Title: biotin sulfoxide reductase (MSMEG_2738) in Mycolicibacterium smegmatis

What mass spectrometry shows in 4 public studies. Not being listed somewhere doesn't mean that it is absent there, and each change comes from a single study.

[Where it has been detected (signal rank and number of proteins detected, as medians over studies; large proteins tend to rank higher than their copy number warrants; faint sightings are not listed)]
• cultured cells  #2200 of 3600 (3 studies, 1000 to 2300)

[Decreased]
• Mycolicibacterium smegmatis MC2 155 cultures grown in 7H9 medium; heat shock 45 °C for 3 h vs 37 °C, wild type: 2.5x (n=3)
• ribosomes purified by sucrose cushion from Mycolicibacterium smegmatis mc2155 cultured in Sauton's medium without zinc supplementation; ΔaltRP deletion vs ΔaltRP complemented with the altRP operon, zinc-limited: quantified only in complemented (n=5)